**Mesocricetus auratus Oxnad1 Oxidoreductase NAD-binding domain-containing protein 1**

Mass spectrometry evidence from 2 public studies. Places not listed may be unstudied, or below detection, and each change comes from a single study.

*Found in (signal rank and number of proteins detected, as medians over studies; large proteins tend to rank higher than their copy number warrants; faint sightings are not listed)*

inferior colliculus  no. 2700 of 5000 (1 study)
BHK-21 cells  no. 3500 of 7000 (1 study)

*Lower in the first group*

hamster BHK-21 fibroblast cells | 4 °C cold exposure vs 37 °C | 1.4× (n=4)